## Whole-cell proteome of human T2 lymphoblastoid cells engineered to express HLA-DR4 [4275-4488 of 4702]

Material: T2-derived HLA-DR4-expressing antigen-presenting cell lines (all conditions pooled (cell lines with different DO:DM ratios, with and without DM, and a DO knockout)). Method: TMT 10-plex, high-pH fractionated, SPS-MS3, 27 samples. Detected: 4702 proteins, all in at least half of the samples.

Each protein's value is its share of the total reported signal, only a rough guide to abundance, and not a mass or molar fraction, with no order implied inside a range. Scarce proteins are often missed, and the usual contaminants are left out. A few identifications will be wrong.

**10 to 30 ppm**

| gene or accession | accession | protein |
| --- | --- | --- |
| A8K337 | A8K337 | cDNA FLJ77862, highly similar to Homo sapiens catechol-O-methyltransferase domain containing 1 (COMTD1), mRNA |
| A8K379 | A8K379 | Tyrosine-protein kinase |
| A8K8W4 | A8K8W4 | cDNA FLJ77609, highly similar to Homo sapiens DnaJ (Hsp40) homolog, subfamily C, member 16 (DNAJC16), mRNA |
| ABHD12 | Q8N2K0 | Lysophosphatidylserine lipase ABHD12 |
| ACAP2 | Q15057 | Arf-GAP with coiled-coil, ANK repeat and PH domain-containing protein 2 |
| ACSL5 | Q9ULC5 | Long-chain-fatty-acid--CoA ligase 5 |
| ADISSP | Q9GZN8 | Adipose-secreted signaling protein |
| AFG2B | Q9BVQ7 | ATPase family gene 2 protein homolog B |
| AGAP3 | Q96P47 | Arf-GAP with GTPase, ANK repeat and PH domain-containing protein 3 |
| AGTPBP1 | J3KNS1 | Cytosolic carboxypeptidase 1 |
| AK6 | Q9Y3D8 | Adenylate kinase isoenzyme 6 |
| ALG11 | Q2TAA5 | GDP-Man:Man(3)GlcNAc(2)-PP-Dol alpha-1,2-mannosyltransferase |
| APOBR | Q0VD83 | Apolipoprotein B receptor |
| ARK2N | Q96B23 | Protein ARK2N |
| B2R5C5 | B2R5C5 | cDNA, FLJ92418, highly similar to Homo sapiens zinc finger, HIT domain containing 1 (ZNHIT1), mRNA |
| B2R6W9 | B2R6W9 | cDNA, FLJ93157, highly similar to Homo sapiens SH3KBP1 binding protein 1 (SHKBP1), mRNA |
| B2R8A7 | B2R8A7 | Histone acetyltransferase |
| B2RAD8 | B2RAD8 | cDNA, FLJ94852, highly similar to Homo sapiens eukaryotic translation initiation factor 2C, 1 (EIF2C1), mRNA |
| B2RDG1 | B2RDG1 | Fatty acyl-CoA reductase |
| B3KN55 | B3KN55 | cDNA FLJ13636 fis, clone PLACE1011160, highly similar to RING finger protein 14 |
| B3KP18 | B3KP18 | cDNA FLJ30946 fis, clone FEBRA2007622, highly similar to RAD50-interacting protein 1 |
| B3KQM3 | B3KQM3 | Receptor-interacting serine/threonine-protein kinase 2 |
| B3KSA8 | B3KSA8 | cDNA FLJ35864 fis, clone TESTI2007657, highly similar to Dual specificity protein phosphatase 22 (EC 3.1.3.48) |
| B3KUH1 | B3KUH1 | cDNA FLJ39884 fis, clone SPLEN2016304 |
| B4DLM8 | B4DLM8 | cDNA FLJ56105, highly similar to Nuclear valosin-containing protein-like |
| B4DQK3 | B4DQK3 | cDNA FLJ61156, highly similar to Bcl-2-binding component 3 |
| B4DWA5 | B4DWA5 | cDNA FLJ52464, highly similar to GTPase, IMAP family member 4 |
| B4DY32 | B4DY32 | cDNA FLJ51387, highly similar to Asparagine synthetase (glutamine-hydrolyzing) (EC 6.3.5.4) |
| B4DZH6 | B4DZH6 | cDNA FLJ56474, highly similar to Histone deacetylase 6 |
| B7Z7G4 | B7Z7G4 | cDNA FLJ60939, highly similar to NAD-dependent deacetylase sirtuin-3, mitochondrial (EC 3.5.1.-) |
| B7Z7Y9 | B7Z7Y9 | cDNA FLJ56421, highly similar to F-box/LRR-repeat protein 19 |
| B7ZAJ8 | B7ZAJ8 | Distal membrane-arm assembly complex protein 2 |
| B8XCX8 | B8XCX8 | EPC1/ASXL2b fusion protein |
| BET1L | Q9NYM9 | BET1-like protein |
| BRAF | P15056 | Serine/threonine-protein kinase B-raf |
| BRAT1 | Q6PJG6 | Integrator complex assembly factor BRAT1 |
| C2orf69 | Q8N8R5 | Mitochondrial protein C2orf69 |
| CAMLG | P49069 | Guided entry of tail-anchored proteins factor CAMLG |
| CARMIL1 | Q5VZK9 | F-actin-uncapping protein LRRC16A |
| CARNMT1 | Q8N4J0 | Carnosine N-methyltransferase |
| CC2D1A | Q6P1N0 | Coiled-coil and C2 domain-containing protein 1A |
| CCDC134 | Q9H6E4 | Coiled-coil domain-containing protein 134 |
| CCDC71L | A0A0C4DGU7 | Coiled-coil domain-containing protein 71L |
| CCNL2 | Q96S94 | Cyclin-L2 |
| CD151 | P48509 | CD151 antigen |
| CDCA8 | Q53HL2 | Borealin |
| CDK5RAP1 | Q96SZ6 | Mitochondrial tRNA methylthiotransferase CDK5RAP1 |
| CDKN2AIPNL | Q96HQ2 | CDKN2AIP N-terminal-like protein |
| CENPC | Q03188 | Centromere protein C |
| CEP68 | Q76N32 | Centrosomal protein of 68 kDa |
| CFP | A0A0S2Z4I5 | Complement factor properdin isoform 1 |
| CHMP3 | Q9Y3E7 | Charged multivesicular body protein 3 |
| CIAO2A | Q9H5X1 | Cytosolic iron-sulfur assembly component 2A |
| CLEC17A | Q6ZS10 | C-type lectin domain family 17, member A |
| COPS7A | Q9UBW8 | COP9 signalosome complex subunit 7a |
| CRK | P46108 | Adapter molecule crk |
| CWF19L2 | Q2TBE0 | CWF19-like protein 2 |
| DAD1 | P61803 | Dolichyl-diphosphooligosaccharide--protein glycosyltransferase subunit DAD1 |
| DCAKD | Q8WVC6 | Dephospho-CoA kinase domain-containing protein |
| DCC1 | A0A024R9J7 | Defective in sister chromatid cohesion homolog 1 (S. cerevisiae), isoform CRA_a |
| DCLRE1C | Q96SD1 | Protein artemis |
| DCTN6 | O00399 | Dynactin subunit 6 |
| DDX19B | H3BQK0 | ATP-dependent RNA helicase DDX19B |
| DHX34 | Q14147 | Probable ATP-dependent RNA helicase DHX34 |
| DNAJB14 | Q8TBM8 | DnaJ homolog subfamily B member 14 |
| DOHH | Q9BU89 | Deoxyhypusine hydroxylase |
| DUSP12 | Q9UNI6 | Dual specificity protein phosphatase 12 |
| DYNLT1 | P63172 | Dynein light chain Tctex-type 1 |
| DYRK1A | Q13627 | Dual specificity tyrosine-phosphorylation-regulated kinase 1A |
| E9PCH4 | E9PCH4 | Rap guanine nucleotide exchange factor 6 |
| ECE2 | O60344 | Endothelin-converting enzyme 2 |
| ECI2 | O75521 | Enoyl-CoA delta isomerase 2 |
| ET | A0A024R8U7 | Uncharacterized protein |
| FBXL8 | Q96CD0 | F-box/LRR-repeat protein 8 |
| GAN | A0A0S2Z4W2 | Giant axonal neuropathy (Gigaxonin) |
| GAS2 | O43903 | Growth arrest-specific protein 2 |
| GCSAM | Q8N6F7 | Germinal center-associated signaling and motility protein |
| GMPPB | A0A024R329 | GDP-mannose pyrophosphorylase B, isoform CRA_a |
| GOLM2 | Q6P4E1 | Protein GOLM2 |
| GPN1 | Q9HCN4 | GPN-loop GTPase 1 |
| GUK1 | A0A024R3U5 | Guanylate kinase 1, isoform CRA_b |
| HEATR3 | Q7Z4Q2 | HEAT repeat-containing protein 3 |
| HEL-S-71p | A0A0K0K1H8 | Epididymis secretory sperm binding protein Li 71p |
| HIRA | P54198 | Protein HIRA |
| HLCS | P50747 | Biotin--protein ligase |
| HPF1 | Q9NWY4 | Histone PARylation factor 1 |
| HRBL | A4D2D6 | HIV-1 Rev binding protein-like |
| IFT25 | Q9Y547 | Intraflagellar transport protein 25 homolog |
| IKBKE | Q14164 | Inhibitor of nuclear factor kappa-B kinase subunit epsilon |
| ING1 | A0A0C4DFW2 | Inhibitor of growth protein |
| INTS8 | Q75QN2 | Integrator complex subunit 8 |
| IRAG2 | Q12912 | Inositol 1,4,5-triphosphate receptor associated 2 |
| IRGQ | Q8WZA9 | Immunity-related GTPase family Q protein |
| ITGA4 | P13612 | Integrin alpha-4 |
| JMJD2B | B7ZM63 | JMJD2B protein |
| KIF20A | O95235 | Kinesin-like protein KIF20A |
| KLHL18 | O94889 | Kelch-like protein 18 |
| KLHL6 | Q8WZ60 | Kelch-like protein 6 |
| LYRM2 | Q9NU23 | LYR motif-containing protein 2 |
| LZIC | A0A024R4I7 | Leucine zipper and CTNNBIP1 domain containing, isoform CRA_a |
| MAN2A1 | Q16706 | Alpha-mannosidase 2 |
| MAN2C1 | Q9NTJ4 | Alpha-mannosidase 2C1 |
| MAPKAPK3 | A0A024R2W7 | Mitogen-activated protein kinase-activated protein kinase 3, isoform CRA_a |
| MED15 | Q96RN5 | Mediator of RNA polymerase II transcription subunit 15 |
| MIEF1 | B0QY95 | Mitochondrial dynamics protein MID51 |
| MOB2 | Q70IA6 | MOB kinase activator 2 |
| MORC2 | Q9Y6X9 | ATPase MORC2 |
| MRM1 | Q6IN84 | rRNA methyltransferase 1, mitochondrial |
| MRPL34 | M0R226 | 39S ribosomal protein L34, mitochondrial |
| MRRF | A0A024R850 | Mitochondrial ribosome recycling factor, isoform CRA_a |
| MSL1 | Q68DK7 | Male-specific lethal 1 homolog |
| MTA3 | Q9BTC8 | Metastasis-associated protein MTA3 |
| MTPAP | Q9NVV4 | Poly(A) RNA polymerase, mitochondrial |
| NCSTN | Q92542 | Nicastrin |
| NDUFAB1 | O14561 | Acyl carrier protein, mitochondrial |
| NKIRAS2 | H7BXP1 | NF-kappa-B inhibitor-interacting Ras-like protein 2 |
| NME3 | Q13232 | Nucleoside diphosphate kinase 3 |
| NT5DC3 | Q86UY8 | 5'-nucleotidase domain-containing protein 3 |
| NUDT4 | A0A024RBD0 | Nudix (Nucleoside diphosphate linked moiety X)-type motif 4, isoform CRA_c |
| OSBPL9 | B1AKJ6 | Oxysterol-binding protein |
| OXLD1 | Q5BKU9 | Oxidoreductase-like domain-containing protein 1 |
| PDCD2L | Q9BRP1 | Programmed cell death protein 2-like |
| PDCL | Q13371 | Phosducin-like protein |
| Pe7Fe14 | W0S1J7 | PJA2/FER fusion protein |
| PEF1 | Q9UBV8 | Peflin |
| PHF10 | Q8WUB8 | PHD finger protein 10 |
| PHF20 | Q9BVI0 | PHD finger protein 20 |
| PIGU | Q9H490 | GPI-anchor transamidase component PIGU |
| PIR | O00625 | Pirin |
| PLOD1 | A0A024R4H0 | Procollagen-lysine 1, 2-oxoglutarate 5-dioxygenase 1, isoform CRA_a |
| PPOX | P50336 | Protoporphyrinogen oxidase |
| PPP1CC | P36873 | Serine/threonine-protein phosphatase PP1-gamma catalytic subunit |
| PPP1R12C | Q9BZL4 | Protein phosphatase 1 regulatory subunit 12C |
| PREPL | Q4J6C6 | Prolyl endopeptidase-like |
| PSMG4 | Q5JS54 | Proteasome assembly chaperone 4 |
| PTGR3 | Q8N4Q0 | Prostaglandin reductase 3 |
| R3HCC1 | Q9Y3T6 | R3H and coiled-coil domain-containing protein 1 |
| RAD51 | Q06609 | DNA repair protein RAD51 homolog 1 |
| RBM47 | A0AV96 | RNA-binding protein 47 |
| RC3H1 | B9EGU6 | Ring finger and CCCH-type zinc finger domains 1 |
| RDH13 | Q8NBN7 | Retinol dehydrogenase 13 |
| RETREG2 | Q8NC44 | Reticulophagy regulator 2 |
| RHOC | P08134 | Rho-related GTP-binding protein RhoC |
| RIPK1 | Q13546 | Receptor-interacting serine/threonine-protein kinase 1 |
| RLF | Q13129 | Zinc finger protein Rlf |
| RPL26 | P61254 | Large ribosomal subunit protein uL24 |
| RPL37 | P61927 | Large ribosomal subunit protein eL37 |
| RPS27 | P42677 | Small ribosomal subunit protein eS27 |
| RPS6KB1 | P23443 | Ribosomal protein S6 kinase beta-1 |
| RPS6KB2 | Q9BRS0 | Ribosomal protein S6 kinase |
| RWDD4 | Q6NW29 | RWD domain-containing protein 4 |
| RYBP | Q8N488 | RING1 and YY1-binding protein |
| SCCPDH | Q8NBX0 | Saccharopine dehydrogenase-like oxidoreductase |
| SCO1 | O75880 | Protein SCO1 homolog, mitochondrial |
| SDHAF2 | Q9NX18 | Succinate dehydrogenase assembly factor 2, mitochondrial |
| SERINC1 | Q9NRX5 | Serine incorporator 1 |
| SETD2 | Q9BYW2 | Histone-lysine N-methyltransferase SETD2 |
| SFT2D2 | O95562 | Vesicle transport protein SFT2B |
| SIRT6 | Q8N6T7 | NAD-dependent protein deacylase sirtuin-6 |
| SKI | P12755 | Ski oncogene |
| SLC22A18 | A0A024RCG2 | Solute carrier family 22 (Organic cation transporter), member 18, isoform CRA_a |
| SLC29A1 | Q99808 | Equilibrative nucleoside transporter 1 |
| SLC38A2 | A0A024R0W3 | Solute carrier family 38, member 2, isoform CRA_b |
| SLC4A10 | Q6U841 | Sodium-driven chloride bicarbonate exchanger |
| SLC7A6 | A0A024R719 | Solute carrier family 7 (Cationic amino acid transporter, y+ system), member 6, isoform CRA_a |
| SMG7 | E9PD50 | Protein SMG7 |
| SMYD3 | Q9H7B4 | Histone-lysine N-methyltransferase SMYD3 |
| SNX27 | Q96L92 | Sorting nexin-27 |
| ST6GAL1 | P15907 | Beta-galactoside alpha-2,6-sialyltransferase 1 |
| STARD3NL | A0A024RA89 | STARD3 N-terminal like, isoform CRA_a |
| STARD4 | Q96DR4 | StAR-related lipid transfer protein 4 |
| STK17B | O94768 | Serine/threonine-protein kinase 17B |
| STRN3 | A0AV58 | Striatin, calmodulin binding protein 3 |
| STX12 | Q86Y82 | Syntaxin-12 |
| TAF11 | Q15544 | Transcription initiation factor TFIID subunit 11 |
| TAF5L | O75529 | TAF5-like RNA polymerase II p300/CBP-associated factor-associated factor 65 kDa subunit 5L |
| TASOR2 | Q5VWN6 | Protein TASOR 2 |
| TCEAL4 | Q96EI5 | Transcription elongation factor A protein-like 4 |
| TEFM | Q96QE5 | Transcription elongation factor, mitochondrial |
| TEP1 | Q99973 | Telomerase protein component 1 |
| TGFB1 | P01137 | Transforming growth factor beta-1 proprotein |
| THAP4 | Q8WY91 | Peroxynitrite isomerase THAP4 |
| THEM6 | Q8WUY1 | Protein THEM6 |
| THUMPD2 | D6W593 | THUMP domain containing 2, isoform CRA_b |
| THY1 | E9PNQ8 | Thy-1 membrane glycoprotein |
| TIMM17B | O60830 | Mitochondrial import inner membrane translocase subunit Tim17-B |
| TIMM29 | Q9BSF4 | Mitochondrial import inner membrane translocase subunit Tim29 |
| TLE5 | Q08117 | TLE family member 5 |
| TMEM11 | P17152 | Transmembrane protein 11, mitochondrial |
| TMEM120A | A0A087X266 | Transmembrane protein 120A |
| TMEM14C | A0A024R001 | Transmembrane protein 14C, isoform CRA_a |
| TMEM160 | Q9NX00 | Transmembrane protein 160 |
| TNLG1D | A0A0U5J4P8 | Tumor necrosis factor ligand 1D |
| TOMM7 | Q9P0U1 | Mitochondrial import receptor subunit TOM7 homolog |
| TRAP1 | Q9BV61 | TRAP1 protein |
| TRMT11 | Q7Z4G4 | tRNA (guanine(10)-N(2))-methyltransferase TRMT11 |
| TYW1 | Q9NV66 | S-adenosyl-L-methionine-dependent tRNA 4-demethylwyosine synthase TYW1 |
| UAP1 | Q16222 | UDP-N-acetylhexosamine pyrophosphorylase |
| UBALD1 | Q8TB05 | UBA-like domain-containing protein 1 |
| USE1 | Q9NZ43 | Vesicle transport protein USE1 |
| UTRN | P46939 | Utrophin |
| VAC14 | Q08AM6 | Protein VAC14 homolog |
| VPS26B | A0A024R3L9 | Vacuolar protein sorting 26 homolog B (Yeast), isoform CRA_a |
| VPS39 | Q96JC1 | Vam6/Vps39-like protein |
| VPS50 | Q96JG6 | Syndetin |
| VRK2 | Q86Y07 | Serine/threonine-protein kinase VRK2 |
| WDR41 | A0A0S2Z5D8 | WD repeat domain 41 isoform 2 |
| WDR7 | Q9Y4E6 | WD repeat-containing protein 7 |
| WIPI2 | A0A024R823 | WD repeat domain, phosphoinositide interacting 2, isoform CRA_c |
| ZFP106 | A0A024R9R5 | Zinc finger protein 106 homolog (Mouse), isoform CRA_a |
| ZGPAT | H0UI97 | Zinc finger, CCCH-type with G patch domain, isoform CRA_a |
| ZNF131 | P52739 | Zinc finger protein 131 |
| ZNF414 | Q96IQ9 | Zinc finger protein 414 |
| ZNF516 | Q92618 | Zinc finger protein 516 |